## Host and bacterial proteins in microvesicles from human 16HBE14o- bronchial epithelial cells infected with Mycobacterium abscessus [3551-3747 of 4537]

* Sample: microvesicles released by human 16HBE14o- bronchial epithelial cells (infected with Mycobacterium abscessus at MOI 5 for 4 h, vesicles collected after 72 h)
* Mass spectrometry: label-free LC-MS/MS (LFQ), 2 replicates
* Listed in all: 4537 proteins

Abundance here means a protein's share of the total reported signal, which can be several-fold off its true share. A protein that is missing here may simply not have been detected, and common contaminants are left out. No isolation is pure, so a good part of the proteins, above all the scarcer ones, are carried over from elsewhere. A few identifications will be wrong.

3551. smpB SsrA-binding protein from Mycobacteroides abscessus; 27 ppm, known location: cytoplasm
3552. VPS51 Vacuolar protein sorting-associated protein 51 homolog from Homo sapiens; 27 ppm, known location: Golgi and recycling endosome
3553. EBNA1BP2 Probable rRNA-processing protein EBP2 from Homo sapiens; 27 ppm, known location: nucleus and nucleolus
3554. MRPL24 Large ribosomal subunit protein uL24m from Homo sapiens; 27 ppm, known location: mitochondrion
3555. SDF4 45 kDa calcium-binding protein from Homo sapiens; 27 ppm, known location: Golgi and cytoplasm
3556. MAB_4008c Deazaflavin-dependent nitroreductase from Mycobacteroides abscessus; 27 ppm
3557. FAM50A Protein FAM50A from Homo sapiens; 27 ppm, known location: nucleus
3558. POLE3 DNA polymerase epsilon subunit 3 from Homo sapiens; 27 ppm, known location: nucleus
3559. MAB_4651c L-carnitine dehydratase from Mycobacteroides abscessus; 27 ppm
3560. BABAM2 BRISC and BRCA1-A complex member 2 from Homo sapiens; 27 ppm, known location: cytoplasm and nucleus
3561. MRPL46 Large ribosomal subunit protein mL46 from Homo sapiens; 27 ppm, known location: mitochondrion
3562. trpD Anthranilate phosphoribosyltransferase from Mycobacteroides abscessus; 27 ppm
3563. MAB_4000 Uncharacterized protein from Mycobacteroides abscessus; 27 ppm, seen in 1 of 2
3564. PCYT1A Choline-phosphate cytidylyltransferase A from Homo sapiens; 27 ppm, known location: cytoplasm and cytosol
3565. MAB_4946 Transcriptional regulator, TetR from Mycobacteroides abscessus; 27 ppm
3566. NDUFB1 NADH dehydrogenase [ubiquinone] 1 beta subcomplex subunit 1 from Homo sapiens; 27 ppm, known location: mitochondrion
3567. BROX BRO1 domain-containing protein BROX from Homo sapiens; 27 ppm, known location: nucleus
3568. PKP3 Plakophilin-3 from Homo sapiens; 27 ppm, known location: nucleus and cell junction
3569. SLC1A3 Excitatory amino acid transporter 1 from Homo sapiens; 27 ppm, known location: cell membrane
3570. TRIM47 E3 ubiquitin-protein ligase TRIM47 from Homo sapiens; 27 ppm, known location: cytoplasm and nucleus
3571. SYAP1 Synapse-associated protein 1 from Homo sapiens; 27 ppm, known location: cytoplasm and perinuclear region
3572. RRAS Ras-related protein R-Ras from Homo sapiens; 27 ppm, known location: cell membrane
3573. TELO2 Telomere length regulation protein TEL2 homolog from Homo sapiens; 27 ppm, known location: cytoplasm and membrane
3574. MRPS6 Small ribosomal subunit protein bS6m from Homo sapiens; 27 ppm, known location: mitochondrion
3575. PUM3 Pumilio homolog 3 from Homo sapiens; 27 ppm, known location: nucleus and nucleolus
3576. TAF15 TATA-binding protein-associated factor 2N from Homo sapiens; 27 ppm, seen in 1 of 2, known location: nucleus and cytoplasm
3577. CTNNBL1 Beta-catenin-like protein 1 from Homo sapiens; 27 ppm, known location: nucleus and cytoplasm
3578. EXOC5 Exocyst complex component 5 from Homo sapiens; 27 ppm, known location: cytoplasm and midbody
3579. TRMT6 tRNA (adenine(58)-N(1))-methyltransferase non-catalytic subunit TRM6 from Homo sapiens; 27 ppm, known location: nucleus
3580. MRPS22 Small ribosomal subunit protein mS22 from Homo sapiens; 27 ppm, known location: mitochondrion
3581. MAPK14 Mitogen-activated protein kinase 14 from Homo sapiens; 27 ppm, known location: cytoplasm and nucleus
3582. AAGAB Alpha- and gamma-adaptin-binding protein p34 from Homo sapiens; 27 ppm, known location: cytoplasm and cytosol
3583. HOOK1 Protein Hook homolog 1 from Homo sapiens; 27 ppm, known location: cytoplasm and cytoskeleton
3584. RRAGA/RRAGB Ras-related GTP-binding protein A from Homo sapiens; 27 ppm, known location: cytoplasm and nucleus
3585. PITRM1 Presequence protease, mitochondrial from Homo sapiens; 27 ppm, known location: mitochondrion
3586. MAB_4554c Aminopeptidase N from Mycobacteroides abscessus; 27 ppm
3587. RPP30 Ribonuclease P protein subunit p30 from Homo sapiens; 27 ppm, known location: nucleus and nucleolus
3588. DNAJA4 DnaJ homolog subfamily A member 4 from Homo sapiens; 27 ppm, seen in 1 of 2, known location: membrane
3589. SH3GLB2 Endophilin-B2 from Homo sapiens; 27 ppm, known location: cytoplasm
3590. L2HGDH L-2-hydroxyglutarate dehydrogenase, mitochondrial from Homo sapiens; 27 ppm, known location: mitochondrion
3591. MAB_0573 Glycerophosphoryl diester phosphodiesterase (GlpQ) from Mycobacteroides abscessus; 27 ppm
3592. BCAP29 B-cell receptor-associated protein 29 from Homo sapiens; 27 ppm, known location: endoplasmic reticulum
3593. SRPRA Signal recognition particle receptor subunit alpha from Homo sapiens; 27 ppm, known location: endoplasmic reticulum
3594. MAB_4867c Probable dCTP deaminase/DeoxyUTP pyrophosphatase from Mycobacteroides abscessus; 27 ppm
3595. MAB_0862c Helicase XPB/Ssl2 N-terminal domain-containing protein from Mycobacteroides abscessus; 27 ppm
3596. SEC23A Protein transport protein Sec23A from Homo sapiens; 27 ppm, known location: cytoplasmic vesicle and copii-coated vesicle membrane
3597. MAB_0752c Transcriptional regulator from Mycobacteroides abscessus; 27 ppm
3598. FMNL1 Formin-like protein 1 from Homo sapiens; 27 ppm, known location: cytoplasm and cell membrane
3599. NOP10 H/ACA ribonucleoprotein complex subunit 3 from Homo sapiens; 27 ppm, seen in 1 of 2, known location: nucleus and nucleolus
3600. PRKACA/PRKACB/PRKACG cAMP-dependent protein kinase catalytic subunit alpha from Homo sapiens; 27 ppm, known location: cytoplasm and cell membrane
3601. EHBP1L1 EH domain-binding protein 1-like protein 1 from Homo sapiens; 27 ppm, seen in 1 of 2, known location: endosome
3602. MAB_0605c CoA-transferase alpha subunit from Mycobacteroides abscessus; 27 ppm
3603. ATG5 Autophagy protein 5 from Homo sapiens; 27 ppm, known location: cytoplasm and preautophagosomal structure membrane
3604. LRRC40 Leucine-rich repeat-containing protein 40 from Homo sapiens; 27 ppm
3605. ASCC3 Activating signal cointegrator 1 complex subunit 3 from Homo sapiens; 27 ppm, known location: nucleus and cytoplasm
3606. MAB_3392 Deazaflavin-dependent nitroreductase from Mycobacteroides abscessus; 27 ppm
3607. RHPN2 Rhophilin-2 from Homo sapiens; 27 ppm, known location: cytoplasm and perinuclear region
3608. SELENOF Selenoprotein F from Homo sapiens; 26 ppm, known location: endoplasmic reticulum
3609. NT5C2 Cytosolic purine 5'-nucleotidase from Homo sapiens; 26 ppm, known location: cytoplasm and cytosol
3610. NUDT2 Bis(5'-nucleosyl)-tetraphosphatase [asymmetrical] from Homo sapiens; 26 ppm
3611. MLKL Mixed lineage kinase domain-like protein from Homo sapiens; 26 ppm, seen in 1 of 2, known location: cytoplasm and cell membrane
3612. HS2ST1 Heparan sulfate 2-O-sulfotransferase 1 from Homo sapiens; 26 ppm, known location: Golgi
3613. arcA Arginine deiminase from Mycobacteroides abscessus; 26 ppm
3614. RABGAP1 Rab GTPase-activating protein 1 from Homo sapiens; 26 ppm, known location: cytoplasm and cytosol
3615. POLA2 DNA polymerase alpha subunit B from Homo sapiens; 26 ppm, known location: nucleus
3616. RIPK1 Receptor-interacting serine/threonine-protein kinase 1 from Homo sapiens; 26 ppm, known location: cytoplasm and cell membrane
3617. PDIA5 Protein disulfide-isomerase A5 from Homo sapiens; 26 ppm, known location: endoplasmic reticulum
3618. MRPS5 Small ribosomal subunit protein uS5m from Homo sapiens; 26 ppm, known location: mitochondrion
3619. MAEA E3 ubiquitin-protein transferase MAEA from Homo sapiens; 26 ppm, seen in 1 of 2, known location: cytoplasm and nucleus
3620. LAD1 Ladinin-1 from Homo sapiens; 26 ppm, known location: secreted and extracellular space
3621. MAB_1096 Nuclease SbcCD subunit C from Mycobacteroides abscessus; 26 ppm
3622. MAB_4742c Trans-aconitate 2-methyltransferase from Mycobacteroides abscessus; 26 ppm
3623. POLD2 DNA polymerase delta subunit 2 from Homo sapiens; 26 ppm, known location: nucleus
3624. RASA1 Ras GTPase-activating protein 1 from Homo sapiens; 26 ppm, known location: cytoplasm
3625. NDUFA2 NADH dehydrogenase [ubiquinone] 1 alpha subcomplex subunit 2 from Homo sapiens; 26 ppm, known location: mitochondrion
3626. MAB_2810c Probable Fmu protein (SUN protein) from Mycobacteroides abscessus; 26 ppm
3627. TNFRSF10A Tumor necrosis factor receptor superfamily member 10A from Homo sapiens; 26 ppm, known location: cell membrane and membrane raft
3628. MAB_1369 Probable citrate lyase beta chain from Mycobacteroides abscessus; 26 ppm
3629. MAB_0258c Dihydropicolinate reductase from Mycobacteroides abscessus; 26 ppm
3630. MAB_0125c S-adenosyl-L-methionine-dependent methyltransferase from Mycobacteroides abscessus; 26 ppm
3631. MAB_0311c Delta(24)-sterol reductase from Mycobacteroides abscessus; 26 ppm
3632. GOLGA2 Golgin subfamily A member 2 from Homo sapiens; 26 ppm, known location: Golgi and endoplasmic reticulum
3633. MAB_1372 Probable sugar ABC transporter, sugar-binding protein LpqY from Mycobacteroides abscessus; 26 ppm
3634. ARRB1 Beta-arrestin-1 from Homo sapiens; 26 ppm, seen in 1 of 2, known location: cytoplasm and nucleus
3635. TSR1 Pre-rRNA-processing protein TSR1 homolog from Homo sapiens; 26 ppm, known location: nucleus and nucleolus
3636. uvrA UvrABC system protein A from Mycobacteroides abscessus; 26 ppm
3637. NLE1 Notchless protein homolog 1 from Homo sapiens; 26 ppm, known location: nucleus and nucleolus
3638. GIT1 ARF GTPase-activating protein GIT1 from Homo sapiens; 26 ppm, known location: cytoplasm and synapse
3639. IMPDH1 Inosine-5'-monophosphate dehydrogenase 1 from Homo sapiens; 26 ppm, known location: cytoplasm and nucleus
3640. ME1 NADP-dependent malic enzyme from Homo sapiens; 26 ppm, known location: cytoplasm
3641. EPS8L1 Epidermal growth factor receptor kinase substrate 8-like protein 1 from Homo sapiens; 26 ppm, known location: cytoplasm
3642. murD UDP-N-acetylmuramoylalanine--D-glutamate ligase from Mycobacteroides abscessus; 26 ppm
3643. PYCR1 Pyrroline-5-carboxylate reductase 1, mitochondrial from Homo sapiens; 26 ppm, seen in 1 of 2, known location: mitochondrion
3644. MAB_0426 Probable peptide ABC transporter DppA from Mycobacteroides abscessus; 26 ppm
3645. MAB_4202c Regulatory protein from Mycobacteroides abscessus; 26 ppm
3646. FAM162A Protein FAM162A from Homo sapiens; 26 ppm, known location: mitochondrion
3647. MAB_0010c PPE family protein from Mycobacteroides abscessus; 26 ppm
3648. MAB_4911c Probable acyl-CoA dehydrogenase FadE from Mycobacteroides abscessus; 26 ppm
3649. NARS2 Asparaginyl-tRNA synthetase from Homo sapiens; 26 ppm, known location: mitochondrion
3650. RAB8B Ras-related protein Rab-8B from Homo sapiens; 26 ppm, known location: cell membrane and cytoplasmic vesicle
3651. MAB_1763 HTH cro/C1-type domain-containing protein from Mycobacteroides abscessus; 26 ppm
3652. EFEMP1 EGF-containing fibulin-like extracellular matrix protein 1 from Homo sapiens; 26 ppm, known location: secreted and extracellular space
3653. BAG5 BAG family molecular chaperone regulator 5 from Homo sapiens; 26 ppm
3654. RRAGC/RRAGD Ras-related GTP-binding protein C from Homo sapiens; 26 ppm, known location: cytoplasm and nucleus
3655. MAB_0488 Uncharacterized protein from Mycobacteroides abscessus; 26 ppm
3656. SERPINB8 Serpin B8 from Homo sapiens; 26 ppm, known location: cytoplasm
3657. TIMM10 Mitochondrial import inner membrane translocase subunit Tim10 from Homo sapiens; 26 ppm, seen in 1 of 2, known location: mitochondrion
3658. AZGP1 Zinc-alpha-2-glycoprotein from Homo sapiens; 26 ppm, known location: secreted
3659. PRIM1 DNA primase small subunit from Homo sapiens; 26 ppm
3660. TNKS1BP1 182 kDa tankyrase-1-binding protein from Homo sapiens; 26 ppm, known location: nucleus and cytoplasm
3661. RRP1B Ribosomal RNA processing protein 1 homolog B from Homo sapiens; 25 ppm, known location: nucleus and nucleolus
3662. UBE2O (E3-independent) E2 ubiquitin-conjugating enzyme from Homo sapiens; 25 ppm, known location: cytoplasm and nucleus
3663. nuoD NADH-quinone oxidoreductase subunit D from Mycobacteroides abscessus; 25 ppm, known location: cell membrane
3664. MAB_0283c Transmembrane protein from Mycobacteroides abscessus; 25 ppm
3665. FMR1 Fragile X messenger ribonucleoprotein 1 from Homo sapiens; 25 ppm, known location: cytoplasm and cytoplasmic ribonucleoprotein granule
3666. SPARC SPARC from Homo sapiens; 25 ppm, known location: secreted and extracellular space
3667. ITCH E3 ubiquitin-protein ligase Itchy homolog from Homo sapiens; 25 ppm, known location: cell membrane and cytoplasm
3668. MAB_1407c Probable oxidoreductase from Mycobacteroides abscessus; 25 ppm
3669. ATG4B Cysteine protease ATG4B from Homo sapiens; 25 ppm, known location: cytoplasm and cytosol
3670. IRF6 Interferon regulatory factor 6 from Homo sapiens; 25 ppm, known location: nucleus and cytoplasm
3671. SYVN1 E3 ubiquitin-protein ligase synoviolin from Homo sapiens; 25 ppm, seen in 1 of 2, known location: endoplasmic reticulum
3672. CPSF7 Cleavage and polyadenylation specificity factor subunit 7 from Homo sapiens; 25 ppm, known location: nucleus and cytoplasm
3673. OTUD6B Deubiquitinase OTUD6B from Homo sapiens; 25 ppm
3674. MAB_0594c Probable acyl-CoA dehydrogenase FadE from Mycobacteroides abscessus; 25 ppm
3675. HERC5 E3 ISG15--protein ligase HERC5 from Homo sapiens; 25 ppm, known location: cytoplasm and perinuclear region
3676. CPSF1 Cleavage and polyadenylation specificity factor subunit 1 from Homo sapiens; 25 ppm, known location: nucleus and nucleoplasm
3677. HARS2 Histidine--tRNA ligase, mitochondrial from Homo sapiens; 25 ppm, known location: mitochondrion
3678. ELAC2 Zinc phosphodiesterase ELAC protein 2 from Homo sapiens; 25 ppm, known location: mitochondrion and nucleus
3679. argR Arginine repressor from Mycobacteroides abscessus; 25 ppm
3680. MAB_2696c DNA polymerase III subunit alpha from Mycobacteroides abscessus; 25 ppm
3681. VPS53 Vacuolar protein sorting-associated protein 53 homolog from Homo sapiens; 25 ppm, known location: Golgi and endosome membrane
3682. MAB_3099c Transcriptional regulator, AsnC family from Mycobacteroides abscessus; 25 ppm, seen in 1 of 2
3683. PRPF4 U4/U6 small nuclear ribonucleoprotein Prp4 from Homo sapiens; 25 ppm, known location: nucleus
3684. GOSR1 Golgi SNAP receptor complex member 1 from Homo sapiens; 25 ppm, known location: Golgi
3685. AUP1 Lipid droplet-regulating VLDL assembly factor AUP1 from Homo sapiens; 25 ppm, known location: endoplasmic reticulum and lipid droplet
3686. HDHD5 Haloacid dehalogenase-like hydrolase domain-containing 5 from Homo sapiens; 25 ppm
3687. PPP2R5D Serine/threonine-protein phosphatase 2A 56 kDa regulatory subunit delta isoform from Homo sapiens; 25 ppm, known location: cytoplasm and nucleus
3688. ILK Scaffold protein ILK from Homo sapiens; 25 ppm, known location: cell junction and focal adhesion
3689. LPCAT1 Lysophosphatidylcholine acyltransferase 1 from Homo sapiens; 25 ppm, known location: endoplasmic reticulum and Golgi
3690. MTHFS 5-formyltetrahydrofolate cyclo-ligase from Homo sapiens; 25 ppm, known location: cytoplasm
3691. ARG1 Arginase-1 from Homo sapiens; 25 ppm, known location: cytoplasm and cytoplasmic granule
3692. CCAR1 Cell division cycle and apoptosis regulator protein 1 from Homo sapiens; 25 ppm, known location: cytoplasm and perinuclear region
3693. aroK Shikimate kinase from Mycobacteroides abscessus; 25 ppm
3694. HEXA Beta-hexosaminidase subunit alpha from Homo sapiens; 25 ppm, known location: lysosome
3695. MAB_0445 Three-Cys-motif partner protein TcmP from Mycobacteroides abscessus; 25 ppm
3696. RTF1 RNA polymerase-associated protein RTF1 homolog from Homo sapiens; 25 ppm, known location: nucleus and nucleoplasm
3697. CASP8 Caspase-8 from Homo sapiens; 25 ppm, known location: cytoplasm and nucleus
3698. RBM12B RNA-binding protein 12B from Homo sapiens; 25 ppm, seen in 1 of 2
3699. RANBP3 Ran-binding protein 3 from Homo sapiens; 25 ppm, known location: cytoplasm and nucleus
3700. PFKFB2 6-phosphofructo-2-kinase/fructose-2,6-bisphosphatase 2 from Homo sapiens; 25 ppm
3701. HDAC6 Protein deacetylase HDAC6 from Homo sapiens; 25 ppm, known location: cytoplasm and cytoskeleton
3702. SKIC2 Superkiller complex protein 2 from Homo sapiens; 25 ppm, known location: nucleus and cytoplasm
3703. MRPS23 Small ribosomal subunit protein mS23 from Homo sapiens; 25 ppm, known location: mitochondrion
3704. TRIM16 Tripartite motif-containing protein 16 from Homo sapiens; 25 ppm, known location: cytoplasm
3705. TRAF2 TNF receptor-associated factor 2 from Homo sapiens; 25 ppm, known location: cytoplasm
3706. COG4 Conserved oligomeric Golgi complex subunit 4 from Homo sapiens; 25 ppm, known location: cytoplasm and cytosol
3707. DHRS4/DHRS4L2 Dehydrogenase/reductase SDR family member 4 from Homo sapiens; 25 ppm, known location: peroxisome and nucleus
3708. MRPL2 Large ribosomal subunit protein uL2m from Homo sapiens; 25 ppm, seen in 1 of 2, known location: mitochondrion
3709. TTC27 Tetratricopeptide repeat protein 27 from Homo sapiens; 25 ppm
3710. PTCD3 Small ribosomal subunit protein mS39 from Homo sapiens; 25 ppm, known location: mitochondrion
3711. MAB_1635 Circularly permuted ATP-grasp type 2 domain-containing protein from Mycobacteroides abscessus; 25 ppm
3712. MAB_2159 tRNA (adenine(58)-N(1))-methyltransferase TrmI from Mycobacteroides abscessus; 25 ppm
3713. C17orf75 Protein Njmu-R1 from Homo sapiens; 25 ppm, known location: Golgi and cytoplasmic vesicle
3714. ODR4 Protein odr-4 homolog from Homo sapiens; 25 ppm, known location: membrane
3715. DPP9 Dipeptidyl peptidase 9 from Homo sapiens; 25 ppm, known location: cytoplasm and cytosol
3716. DRAP1 Dr1-associated corepressor from Homo sapiens; 25 ppm, known location: nucleus
3717. MAB_0952 Ketoreductase domain-containing protein from Mycobacteroides abscessus; 25 ppm
3718. MAB_1903 GTP cyclohydrolase 1 type 2 homolog from Mycobacteroides abscessus; 25 ppm
3719. dxs 1-deoxy-D-xylulose-5-phosphate synthase from Mycobacteroides abscessus; 25 ppm
3720. NMD3 60S ribosomal export protein NMD3 from Homo sapiens; 25 ppm, known location: cytoplasm and nucleus
3721. MAB_1036 TetR-family transcriptional regulator from Mycobacteroides abscessus; 25 ppm
3722. MAB_1821 Uncharacterized protein from Mycobacteroides abscessus; 25 ppm
3723. UACA Uveal autoantigen with coiled-coil domains and ankyrin repeats from Homo sapiens; 25 ppm, known location: nucleus and cytoplasm
3724. SLC27A4 Long-chain fatty acid transport protein 4 from Homo sapiens; 24 ppm, known location: endoplasmic reticulum
3725. DLGAP5 Disks large-associated protein 5 from Homo sapiens; 24 ppm, seen in 1 of 2, known location: nucleus and cytoplasm
3726. MAB_3532 Uncharacterized protein from Mycobacteroides abscessus; 24 ppm
3727. rsmH Ribosomal RNA small subunit methyltransferase H from Mycobacteroides abscessus; 24 ppm, known location: cytoplasm
3728. MAB_4428 Short chain dehydrogenase/reductase from Mycobacteroides abscessus; 24 ppm
3729. WDHD1 WD repeat and HMG-box DNA-binding protein 1 from Homo sapiens; 24 ppm, known location: nucleus and nucleoplasm
3730. BCKDHA 2-oxoisovalerate dehydrogenase subunit alpha, mitochondrial from Homo sapiens; 24 ppm, known location: mitochondrion
3731. TST Thiosulfate sulfurtransferase from Homo sapiens; 24 ppm, known location: mitochondrion
3732. STK4 Serine/threonine-protein kinase 4 from Homo sapiens; 24 ppm, known location: cytoplasm and nucleus
3733. PLSCR3 Phospholipid scramblase 3 from Homo sapiens; 24 ppm, known location: mitochondrion and nucleus
3734. ASL Argininosuccinate lyase from Homo sapiens; 24 ppm
3735. ROCK2 Rho-associated protein kinase 2 from Homo sapiens; 24 ppm, known location: cytoplasm and cell membrane
3736. NRBP1 Nuclear receptor-binding protein from Homo sapiens; 24 ppm, known location: cytoplasm and cell cortex
3737. MAB_2191c 5'-3' exonuclease from Mycobacteroides abscessus; 24 ppm
3738. SPRYD7 SPRY domain-containing protein 7 from Homo sapiens; 24 ppm
3739. EXOC1 Exocyst complex component 1 from Homo sapiens; 24 ppm, known location: midbody and midbody ring
3740. IFIT1 Antiviral innate immune response effector IFIT1 from Homo sapiens; 24 ppm, known location: cytoplasm
3741. NDUFB7 NADH dehydrogenase [ubiquinone] 1 beta subcomplex subunit 7 from Homo sapiens; 24 ppm, seen in 1 of 2, known location: mitochondrion
3742. MRPL50 Large ribosomal subunit protein mL50 from Homo sapiens; 24 ppm, known location: mitochondrion
3743. ABCG2 Broad substrate specificity ATP-binding cassette transporter ABCG2 from Homo sapiens; 24 ppm, known location: cell membrane and apical cell membrane
3744. MAB_2395 Probable acyl-CoA dehydrogenase FadE from Mycobacteroides abscessus; 24 ppm
3745. PSMG2 Proteasome assembly chaperone 2 from Homo sapiens; 24 ppm, known location: nucleus
3746. MRPS12 Small ribosomal subunit protein uS12m from Homo sapiens; 24 ppm, seen in 1 of 2, known location: mitochondrion
3747. AFG2A ATPase family gene 2 protein homolog A from Homo sapiens; 24 ppm, known location: cytoplasm and mitochondrion